Homo sapiens MBNL3, Muscleblind-like protein 3

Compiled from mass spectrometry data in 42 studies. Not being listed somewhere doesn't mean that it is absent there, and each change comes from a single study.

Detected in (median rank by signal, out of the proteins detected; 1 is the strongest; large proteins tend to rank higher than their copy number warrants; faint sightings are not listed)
• SEM cells: rank 300 of 8100 (1 study)
• OCI cells: rank 1200 of 2900 (1 study)
• BE(2)-C cells: rank 2500 of 7400 (1 study)
• induced hepatocytes: rank 2300 of 5900 (1 study)
• HepG2 cells: rank 3000 of 7700 (9 studies, middle half 2100 to 4500)
• BeWo b30 cells: rank 2300 of 3400 (1 study)
• Ramos cells: rank 3300 of 6800 (1 study)
• aortic smooth muscle cells: rank 3000 of 5300 (1 study)
• Hep3B2.1-7 cells: rank 3600 of 6600 (1 study)
• HEK293T cells: rank 3900 of 7800 (3 studies, 1400 to 5700)
• Huh7 cells: rank 4400 of 9000 (4 studies, 3500 to 4800)
• MD55A3 cells: rank 4300 of 7700 (1 study)
• hESC-derived organoids: rank 4300 of 7200 (1 study)
• VL-17A cells: rank 4100 of 6100 (1 study)
• MCF-7 cells: rank 4600 of 6900 (2 studies, 4500 to 4700)
• MDA-MB-468 cells: rank 5700 of 11000 (1 study)
• KCNR cells: rank 5400 of 8700 (1 study)
• RKO cells: rank 5100 of 7300 (1 study)
• LS180 cells: rank 6700 of 11000 (1 study)
• SK-MEL-28 cells: rank 7600 of 11000 (1 study)

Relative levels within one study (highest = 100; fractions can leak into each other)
• KOPN-8 cells 100, DND-41 cells 100, COG-LL-402h cells 97, COG-LL-394h cells 93, down to TALL-104 cells 32
• HepG2 cells 100, HuH-6 cells 57, Hep3B cells 43, HuH-1 cells 24, down to Huh7 cells 18
• HepG2 cells 100, Huh-6 cells 57, Hep3B cells 43, HuH-1 cells 24, down to Huh7 cells 18

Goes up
• 24 h after induction vs uninduced, both DMSO vehicle [chromatin fraction of human BLaER1 cells]: 2.7-fold (n=3)
• Torin vs DMSO [cultured human cells (FamC set)]: 1.4-fold (n=4)
• induced hepatocytes vs iPSCs, both control [induced hepatocytes differentiated from human iPSCs in culture vs human induced pluripotent stem cells]: quantified only in iHep control (n=5)
• day 17 of differentiation vs day 0 [human induced pluripotent stem cells differentiated into keratinocytes in culture]: quantified only in Day 17 (n=5)
• 2% DMSO vs N2B27 medium without DMSO [human naive pluripotent stem cells differentiated in 2D culture toward trophectoderm]: 2.8-fold

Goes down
• chronic heat stress 39 °C for 4 days vs 37 °C, wild type [human HEK293T cells]: 1.8-fold (n=3)
• chronic heat stress 39 °C for 4 days vs 37 °C, Hsp90β knockout [human HEK293T cells]: 1.6-fold (n=3)
• MG132 vs DMSO in complete medium [human HEK293T cells]: 1.5-fold (n=4)
• MLN4924 vs DMSO in complete medium [human HEK293T cells]: 2.1-fold (n=4)
• PNPLA3-I148M vs wild-type PNPLA3 [human Hep3B hepatoma cells with endogenous PNPLA3 (HiBiT-tagged)]: 1.7-fold (n=8)
• PNPLA3-I148M vs wild-type PNPLA3, both treated with oleic acid for 16 h [human Hep3B hepatoma cells with endogenous PNPLA3 (HiBiT-tagged)]: 1.8-fold (n=8)
• 10 mM FAC with copper vs untreated [human Huh7 hepatoma cells]: 1.5-fold (n=4)
• passage 0 vs day 17 of differentiation [human induced pluripotent stem cells differentiated into keratinocytes in culture]: 5.2-fold (n=5)
• large cell carcinoma vs adenocarcinoma [early-stage non-small cell lung cancer tumours]: 1.6-fold (n=22)
• EZH2 inhibitor vs DMSO [human OCI-Ly18 diffuse large B cell lymphoma cells]: 2.3-fold (n=4)
• DOT1L inhibitor plus EZH2 inhibitor vs DMSO [human OCI-Ly18 diffuse large B cell lymphoma cells]: 2.2-fold (n=4)
• EZH2 inhibitor vs DMSO [human OCI-Ly8 diffuse large B cell lymphoma cells]: 1.7-fold (n=4)

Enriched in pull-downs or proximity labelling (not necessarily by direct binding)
• unmodified AMANZI A RNA pull-down vs sense control RNA pull-down [RNA pull-downs from nuclear extract of human cultured cells]: quantified only in AMANZI A unmodified (n=3)
• HBc-HA pull-down vs empty vector control pull-down [anti-HA pull-downs from human HepG2-NTCP cells transfected with empty vector or HA-tagged hepatitis B virus core protein]: quantified only in HBc-HA (n=3)

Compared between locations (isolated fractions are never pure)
• HepG2 cells vs PH5CH hepatocytes [Homo sapiens]: quantified only in HepG2 (n=3)